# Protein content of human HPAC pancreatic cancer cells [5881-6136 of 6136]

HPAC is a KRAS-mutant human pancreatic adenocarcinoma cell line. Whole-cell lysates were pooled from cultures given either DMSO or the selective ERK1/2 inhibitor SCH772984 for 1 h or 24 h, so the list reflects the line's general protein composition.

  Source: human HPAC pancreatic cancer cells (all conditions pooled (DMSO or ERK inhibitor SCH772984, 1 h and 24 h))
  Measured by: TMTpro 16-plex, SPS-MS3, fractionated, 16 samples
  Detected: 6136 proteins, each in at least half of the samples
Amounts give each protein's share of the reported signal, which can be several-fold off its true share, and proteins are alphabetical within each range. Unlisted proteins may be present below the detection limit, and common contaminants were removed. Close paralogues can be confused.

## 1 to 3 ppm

| Gene | Protein id | Name |
| --- | --- | --- |
| ABCA3 | Q99758 | Phospholipid-transporting ATPase ABCA3 |
| ABCB6 | Q9NP58 | ATP-binding cassette sub-family B member 6 |
| ACVR1 | Q04771 | Activin receptor type-1 |
| ADAMTS15 | Q8TE58 | A disintegrin and metalloproteinase with thrombospondin motifs 15 |
| ALKBH2 | Q6NS38 | DNA oxidative demethylase ALKBH2 |
| ANGEL1 | Q9UNK9 | Protein angel homolog 1 |
| ANTXR1 | Q9H6X2 | Anthrax toxin receptor 1 |
| AP4B1 | Q9Y6B7 | AP-4 complex subunit beta-1 |
| AP5M1 | Q9H0R1 | AP-5 complex subunit mu-1 |
| AP5S1 | Q9NUS5 | AP-5 complex subunit sigma-1 |
| ARL5A | Q9Y689 | ADP-ribosylation factor-like protein 5A |
| ARMC7 | Q9H6L4 | Armadillo repeat-containing protein 7 |
| BBLN | Q9BUW7 | Bublin coiled-coil protein |
| BCL7C | Q8WUZ0 | B-cell CLL/lymphoma 7 protein family member C |
| BICDL2 | A1A5D9 | BICD family-like cargo adapter 2 |
| BORCS7 | Q96B45 | BLOC-1-related complex subunit 7 |
| C6orf136 | Q5SQH8 | Uncharacterized protein C6orf136 |
| CAPRIN2 | Q6IMN6 | Caprin-2 |
| CCDC92 | Q53HC0 | Coiled-coil domain-containing protein 92 |
| CCNC | P24863 | Cyclin-C |
| CCNYL1 | Q8N7R7 | Cyclin-Y-like protein 1 |
| CENPP | Q6IPU0 | Centromere protein P |
| CENPQ | Q7L2Z9 | Centromere protein Q |
| CENPS | Q8N2Z9 | Centromere protein S |
| CERS5 | Q8N5B7 | Ceramide synthase 5 |
| CETN3 | O15182 | Centrin-3 |
| CHST11 | Q9NPF2 | Carbohydrate sulfotransferase 11 |
| CLOCK | O15516 | Circadian locomoter output cycles protein kaput |
| COA1 | Q9GZY4 | Cytochrome c oxidase assembly factor 1 homolog |
| CSPP1 | Q1MSJ5 | Centrosome and spindle pole-associated protein 1 |
| CST4 | P01036 | Cystatin-S |
| CUEDC1 | Q9NWM3 | CUE domain-containing protein 1 |
| DESI2 | Q9BSY9 | Deubiquitinase DESI2 |
| DHRS13 | Q6UX07 | Dehydrogenase/reductase SDR family member 13 |
| DHRSX | Q8N5I4 | Polyprenol dehydrogenase |
| DLC1 | Q96QB1 | Rho GTPase-activating protein 7 |
| DNAJB2 | P25686 | DnaJ homolog subfamily B member 2 |
| DNLZ | Q5SXM8 | DNL-type zinc finger protein |
| DPY19L4 | Q7Z388 | Probable C-mannosyltransferase DPY19L4 |
| DYM | Q7RTS9 | Dymeclin |
| E4F1 | Q66K89 | Transcription factor E4F1 |
| EPC2 | Q52LR7 | Enhancer of polycomb homolog 2 |
| FAM204A | Q9H8W3 | Protein FAM204A |
| FAM83G | A6ND36 | Protein FAM83G |
| FAM89B | Q8N5H3 | Leucine repeat adapter protein 25 |
| FERRY3 | Q9NQ89 | Ferry endosomal RAB5 effector complex subunit 3 |
| FHOD3 | Q2V2M9 | FH1/FH2 domain-containing protein 3 |
| FKRP | Q9H9S5 | Ribitol 5-phosphate transferase FKRP |
| FOXM1 | Q08050 | Forkhead box protein M1 |
| FOXRED2 | Q8IWF2 | FAD-dependent oxidoreductase domain-containing protein 2 |
| FSTL3 | O95633 | Follistatin-related protein 3 |
| FXYD5 | Q96DB9 | FXYD domain-containing ion transport regulator 5 |
| GANC | Q8TET4 | Neutral alpha-glucosidase C |
| GAREM1 | Q9H706 | GRB2-associated and regulator of MAPK protein 1 |
| GDPD1 | Q8N9F7 | Lysophospholipase D GDPD1 |
| GDPGP1 | Q6ZNW5 | GDP-D-glucose phosphorylase 1 |
| GET1 | O00258 | Guided entry of tail-anchored proteins factor 1 |
| GJB2 | P29033 | Gap junction beta-2 protein |
| GPAM | Q9HCL2 | Glycerol-3-phosphate acyltransferase 1, mitochondrial |
| GTPBP8 | Q8N3Z3 | GTP-binding protein 8 |
| HERPUD1 | Q15011 | Homocysteine-responsive endoplasmic reticulum-resident ubiquitin-like domain member 1 protein |
| ING2 | Q9H160 | Inhibitor of growth protein 2 |
| INO80C | Q6PI98 | INO80 complex subunit C |
| INO80E | Q8NBZ0 | INO80 complex subunit E |
| ITGB1BP1 | O14713 | Integrin beta-1-binding protein 1 |
| JOSD2 | Q8TAC2 | Josephin-2 |
| KCNK6 | Q9Y257 | Potassium channel subfamily K member 6 |
| KCTD5 | Q9NXV2 | BTB/POZ domain-containing protein KCTD5 |
| KHNYN | O15037 | Protein KHNYN |
| KIAA0930 | Q6ICG6 | Uncharacterized protein KIAA0930 |
| KIFC3 | Q9BVG8 | Kinesin-like protein KIFC3 |
| KLHDC10 | Q6PID8 | Kelch domain-containing protein 10 |
| L3MBTL3 | Q96JM7 | Lethal(3)malignant brain tumor-like protein 3 |
| MAB21L4 | Q08AI8 | Protein mab-21-like 4 |
| MARVELD2 | Q8N4S9 | MARVEL domain-containing protein 2 |
| MAST4 | O15021 | Microtubule-associated serine/threonine-protein kinase 4 |
| MDFIC | Q9P1T7 | MyoD family inhibitor domain-containing protein |
| METAP1D | Q6UB28 | Methionine aminopeptidase 1D, mitochondrial |
| METTL2A | Q96IZ6 | tRNA N(3)-cytidine methyltransferase METTL2A |
| MFSD1 | Q9H3U5 | Lysosomal dipeptide transporter MFSD1 |
| MGAT5 | Q09328 | Alpha-1,6-mannosylglycoprotein 6-beta-N-acetylglucosaminyltransferase A |
| MIER3 | Q7Z3K6 | Mesoderm induction early response protein 3 |
| MMS22L | Q6ZRQ5 | Protein MMS22-like |
| MND1 | Q9BWT6 | Meiotic nuclear division protein 1 homolog |
| MTBP | Q96DY7 | Mdm2-binding protein |
| MTHFSD | Q2M296 | Methenyltetrahydrofolate synthase domain-containing protein |
| MYC | P01106 | Myc proto-oncogene protein |
| N4BP2 | Q86UW6 | NEDD4-binding protein 2 |
| NDST3/NDST4 | O95803 | Bifunctional heparan sulfate N-deacetylase/N-sulfotransferase 3 |
| NFKBIA | P25963 | NF-kappa-B inhibitor alpha |
| NKAPD1 | Q6ZUT1 | Uncharacterized protein NKAPD1 |
| NR2C1 | P13056 | Nuclear receptor subfamily 2 group C member 1 |
| OTUD1 | Q5VV17 | OTU domain-containing protein 1 |
| PAN3 | Q58A45 | PAN2-PAN3 deadenylation complex subunit PAN3 |
| PANK1 | Q8TE04 | Pantothenate kinase 1 |
| PANK3 | Q9H999 | Pantothenate kinase 3 |
| PEX2 | P28328 | Peroxisome biogenesis factor 2 |
| PLSCR3 | Q9NRY6 | Phospholipid scramblase 3 |
| PORCN | Q9H237 | Protein-serine O-palmitoleoyltransferase porcupine |
| PPP2R2D | Q66LE6 | Serine/threonine-protein phosphatase 2A 55 kDa regulatory subunit B delta isoform |
| PRELID3B | Q9Y3B1 | PRELI domain containing protein 3B |
| PRMT6 | Q96LA8 | Protein arginine N-methyltransferase 6 |
| PRMT7 | Q9NVM4 | Protein arginine N-methyltransferase 7 |
| PTOV1 | Q86YD1 | Prostate tumor-overexpressed gene 1 protein |
| PTPRE | P23469 | Receptor-type tyrosine-protein phosphatase epsilon |
| RAB28 | P51157 | Ras-related protein Rab-28 |
| RAB33B | Q9H082 | Ras-related protein Rab-33B |
| RAP2A | P10114 | Ras-related protein Rap-2a |
| RASSF5 | Q8WWW0 | Ras association domain-containing protein 5 |
| RBM4B | Q9BQ04 | RNA-binding protein 4B |
| RC3H2 | Q9HBD1 | Roquin-2 |
| RCCD1 | A6NED2 | RCC1 domain-containing protein 1 |
| RCHY1 | Q96PM5 | RING finger and CHY zinc finger domain-containing protein 1 |
| RNF121/RNF175 | Q9H920 | E3 ubiquitin ligase RNF121 |
| RNF141 | Q8WVD5 | RING finger protein 141 |
| RNF145 | Q96MT1 | RING finger protein 145 |
| RTL8A | Q9BWD3 | Retrotransposon Gag-like protein 8A |
| RUFY3 | Q7L099 | Protein RUFY3 |
| SCAPER | Q9BY12 | S phase cyclin A-associated protein in the endoplasmic reticulum |
| SEC22A | Q96IW7 | Vesicle-trafficking protein SEC22a |
| SELENOK | Q9Y6D0 | Selenoprotein K |
| SGO2 | Q562F6 | Shugoshin 2 |
| SLC15A4 | Q8N697 | Solute carrier family 15 member 4 |
| SLC39A1 | Q9NY26 | Zinc transporter ZIP1 |
| SLC41A3 | Q96GZ6 | Solute carrier family 41 member 3 |
| SLC7A6 | Q92536 | Y+L amino acid transporter 2 |
| SLIT3 | O75094 | Slit homolog 3 protein |
| SMIM7 | Q9BQ49 | Small integral membrane protein 7 |
| SNX11 | Q9Y5W9 | Sorting nexin-11 |
| SPTY2D1 | Q68D10 | Protein SPT2 homolog |
| SREBF1 | P36956 | Sterol regulatory element-binding protein 1 |
| SSBP3 | Q9BWW4 | Single-stranded DNA-binding protein 3 |
| SSBP4 | Q9BWG4 | Single-stranded DNA-binding protein 4 |
| STARD4 | Q96DR4 | StAR-related lipid transfer protein 4 |
| STYX | Q8WUJ0 | Serine/threonine/tyrosine-interacting protein |
| TCEA3 | O75764 | Transcription elongation factor A protein 3 |
| TEAD1 | P28347 | Transcriptional enhancer factor TEF-1 |
| TFE3 | P19532 | Transcription factor E3 |
| TMEM102 | Q8N9M5 | Transmembrane protein 102 |
| TMEM104 | Q8NE00 | Transmembrane protein 104 |
| TMEM208 | Q9BTX3 | Transmembrane protein 208 |
| TMEM41B | Q5BJD5 | Transmembrane protein 41B |
| TNK1 | Q13470 | Non-receptor tyrosine-protein kinase TNK1 |
| TRIAP1 | O43715 | TP53-regulated inhibitor of apoptosis 1 |
| TROAP | Q12815 | Tastin |
| UBTD2 | Q8WUN7 | Ubiquitin domain-containing protein 2 |
| UCK1 | Q9HA47 | Uridine-cytidine kinase 1 |
| UST | Q9Y2C2 | Uronyl 2-sulfotransferase |
| VAMP2 | P63027 | Vesicle-associated membrane protein 2 |
| VSIG10 | Q8N0Z9 | V-set and immunoglobulin domain-containing protein 10 |
| WDR13 | Q9H1Z4 | WD repeat-containing protein 13 |
| WDR54 | Q9H977 | WD repeat-containing protein 54 |
| ZBTB40 | Q9NUA8 | Zinc finger and BTB domain-containing protein 40 |
| ZC3H12A | Q5D1E8 | Endoribonuclease ZC3H12A |
| ZCCHC4 | Q9H5U6 | rRNA N(6)-adenosine-methyltransferase ZCCHC4 |
| ZFYVE9 | O95405 | Zinc finger FYVE domain-containing protein 9 |
| ZNF252P-AS1 | Q0IIN9 | Putative uncharacterized protein ZNF252P-AS1 |
| ZNF414 | Q96IQ9 | Zinc finger protein 414 |
| ZNF654 | Q8IZM8 | Zinc finger protein 654 |
| ZNF668 | Q96K58 | Zinc finger protein 668 |
| ZNF691 | Q5VV52 | Zinc finger protein 691 |
| ZNRF2 | Q8NHG8 | E3 ubiquitin-protein ligase ZNRF2 |

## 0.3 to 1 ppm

| Gene | Protein id | Description |
| --- | --- | --- |
| ADAT3 | Q96EY9 | Probable inactive tRNA-specific adenosine deaminase-like protein 3 |
| ADNP2 | Q6IQ32 | Activity-dependent neuroprotector homeobox protein 2 |
| AIRIM | Q9NX04 | AFG2-interacting ribosome maturation factor |
| ALG14 | Q96F25 | UDP-N-acetylglucosamine transferase subunit ALG14 |
| ALKBH4 | Q9NXW9 | Alpha-ketoglutarate-dependent dioxygenase alkB homolog 4 |
| APOL6 | Q9BWW8 | Apolipoprotein L6 |
| ASAP3 | Q8TDY4 | Arf-GAP with SH3 domain, ANK repeat and PH domain-containing protein 3 |
| ATG4C | Q96DT6 | Cysteine protease ATG4C |
| ATXN1 | P54253 | Ataxin-1 |
| BLOC1S4 | Q9NUP1 | Biogenesis of lysosome-related organelles complex 1 subunit 4 |
| BTBD10 | Q9BSF8 | BTB/POZ domain-containing protein 10 |
| CABLES1 | Q8TDN4 | CDK5 and ABL1 enzyme substrate 1 |
| CAMKMT | Q7Z624 | Calmodulin-lysine N-methyltransferase |
| CCDC28A | Q8IWP9 | Coiled-coil domain-containing protein 28A |
| CDK10 | Q15131 | Cyclin-dependent kinase 10 |
| CFAP410 | O43822 | Cilia- and flagella-associated protein 410 |
| COP1 | Q8NHY2 | E3 ubiquitin-protein ligase COP1 |
| CRADD | P78560 | Death domain-containing protein CRADD |
| CSNK1G1 | Q9HCP0 | Casein kinase I isoform gamma-1 |
| DFFB | O76075 | DNA fragmentation factor subunit beta |
| EAF1 | Q96JC9 | ELL-associated factor 1 |
| FAM110C | Q1W6H9 | Protein FAM110C |
| FAM193A | P78312 | Protein FAM193A |
| FBXO5 | Q9UKT4 | F-box only protein 5 |
| FBXW5 | Q969U6 | F-box/WD repeat-containing protein 5 |
| FIG4 | Q92562 | Polyphosphoinositide phosphatase |
| GATAD1 | Q8WUU5 | GATA zinc finger domain-containing protein 1 |
| GNG10 | P50151 | Guanine nucleotide-binding protein G(I)/G(S)/G(O) subunit gamma-10 |
| GPBP1L1 | Q9HC44 | Vasculin-like protein 1 |
| GPCPD1 | Q9NPB8 | Glycerophosphocholine phosphodiesterase GPCPD1 |
| GPN2 | Q9H9Y4 | GPN-loop GTPase 2 |
| IFFO2 | Q5TF58 | Intermediate filament family orphan 2 |
| JMY | Q8N9B5 | Junction-mediating and -regulatory protein |
| KLF10 | Q13118 | Krueppel-like factor 10 |
| KLHDC7A | Q5VTJ3 | Kelch domain-containing protein 7A |
| LMBR1 | Q8WVP7 | Limb region 1 protein homolog |
| MAP3K1 | Q13233 | Mitogen-activated protein kinase kinase kinase 1 |
| MCL1 | Q07820 | Induced myeloid leukemia cell differentiation protein Mcl-1 |
| MCOLN1 | Q9GZU1 | Mucolipin-1 |
| MFSD14B | Q5SR56 | Hippocampus abundant transcript-like protein 1 |
| MSL3 | Q8N5Y2 | MSL complex subunit 3 |
| MUS81 | Q96NY9 | Structure-specific endonuclease subunit MUS81 |
| MYBL1 | P10243 | Myb-related protein A |
| MYSM1 | Q5VVJ2 | Deubiquitinase MYSM1 |
| NAA80 | Q93015 | N-alpha-acetyltransferase 80 |
| NDUFAF8 | A1L188 | NADH dehydrogenase [ubiquinone] 1 alpha subcomplex assembly factor 8 |
| NEDD9 | Q14511 | Enhancer of filamentation 1 |
| NPRL3 | Q12980 | GATOR1 complex protein NPRL3 |
| PDE8A | O60658 | High affinity cAMP-specific and IBMX-insensitive 3',5'-cyclic phosphodiesterase 8A |
| PERP | Q96FX8 | p53 apoptosis effector related to PMP-22 |
| PIAS1 | O75925 | E3 SUMO-protein ligase PIAS1 |
| PPP1R35 | Q8TAP8 | Protein phosphatase 1 regulatory subunit 35 |
| PRXL2C | Q7RTV5 | Peroxiredoxin-like 2C |
| RAB3IP | Q96QF0 | Rab-3A-interacting protein |
| RGL3 | Q3MIN7 | Ral guanine nucleotide dissociation stimulator-like 3 |
| RGP1 | Q92546 | RAB6A-GEF complex partner protein 2 |
| RHBDD1 | Q8TEB9 | Rhomboid-related protein 4 |
| RNF130 | Q86XS8 | E3 ubiquitin-protein ligase RNF130 |
| RNF220 | Q5VTB9 | E3 ubiquitin-protein ligase RNF220 |
| RUNX2 | Q13950 | Runt-related transcription factor 2 |
| SHANK2 | Q9UPX8 | SH3 and multiple ankyrin repeat domains protein 2 |
| SLC11A2 | P49281 | Natural resistance-associated macrophage protein 2 |
| SLC2A6 | Q9UGQ3 | Solute carrier family 2, facilitated glucose transporter member 6 |
| SMUG1 | Q53HV7 | Single-strand selective monofunctional uracil DNA glycosylase |
| SNAP47 | Q5SQN1 | Synaptosomal-associated protein 47 |
| SNRNP48 | Q6IEG0 | U11/U12 small nuclear ribonucleoprotein 48 kDa protein |
| SP4 | Q02446 | Transcription factor Sp4 |
| SPRY1 | O43609 | Protein sprouty homolog 1 |
| SRF | P11831 | Serum response factor |
| ST3GAL4 | Q11206 | CMP-N-acetylneuraminate-beta-galactosamide-alpha-2,3-sialyltransferase 4 |
| STARD3 | Q14849 | StAR-related lipid transfer protein 3 |
| TGDS | O95455 | dTDP-D-glucose 4,6-dehydratase |
| TMEM132A | Q24JP5 | Transmembrane protein 132A |
| TMEM184A | Q6ZMB5 | Transmembrane protein 184A |
| TMPPE | Q6ZT21 | Transmembrane protein with metallophosphoesterase domain |
| TNFAIP1 | Q13829 | BTB/POZ domain-containing adapter for CUL3-mediated RhoA degradation protein 2 |
| TRAF3 | Q13114 | TNF receptor-associated factor 3 |
| TSC22D2 | O75157 | TSC22 domain family protein 2 |
| UNC119 | Q13432 | Protein unc-119 homolog A |
| USP38 | Q8NB14 | Ubiquitin carboxyl-terminal hydrolase 38 |
| VGLL1 | Q99990 | Transcription cofactor vestigial-like protein 1 |
| XRCC3 | O43542 | DNA repair protein XRCC3 |
| ZBTB43 | O43298 | Zinc finger and BTB domain-containing protein 43 |
| ZNF362 | Q5T0B9 | Zinc finger protein 362 |
| ZNF420/ZNF404 | Q8TAQ5 | Zinc finger protein 420 |
| ZNF618 | Q5T7W0 | Zinc finger protein 618 |
| ZSWIM8 | A7E2V4 | Zinc finger SWIM domain-containing protein 8 |

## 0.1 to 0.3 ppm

| Gene | Accession | Name |
| --- | --- | --- |
| EXOG | Q9Y2C4 | Nuclease EXOG, mitochondrial |
| KLHL12 | Q53G59 | Kelch-like protein 12 |
| LSM11 | P83369 | U7 snRNA-associated Sm-like protein LSm11 |
| MEGF6 | O75095 | Multiple epidermal growth factor-like domains protein 6 |
| MPLKIP | Q8TAP9 | M-phase-specific PLK1-interacting protein |
| RNF146 | Q9NTX7 | E3 ubiquitin-protein ligase RNF146 |
| TRIM13 | O60858 | E3 ubiquitin-protein ligase TRIM13 |